Title: MSMEG_0422 (Transferase) in Mycolicibacterium smegmatis

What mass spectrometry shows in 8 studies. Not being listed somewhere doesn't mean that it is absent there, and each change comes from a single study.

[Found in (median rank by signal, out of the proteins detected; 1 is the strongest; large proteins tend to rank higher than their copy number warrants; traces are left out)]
• cultured cells	#450 of 2800 (7 studies, 40 to 1200)

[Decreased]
• altRP complement vs ΔaltRP mutant, both zinc-limited, in Mycolicibacterium smegmatis mc2155 altRP deletion mutant complemented with altRP in trans cultures vs Mycolicibacterium smegmatis mc2155 altRP operon deletion mutant cultures: 3-fold (n=3)

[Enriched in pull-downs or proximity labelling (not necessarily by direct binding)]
• HA-Mce4A pull-down vs HA control, in anti-HA immunoprecipitates from Mycolicibacterium smegmatis mc2155 cultures: 3.8-fold (n=2)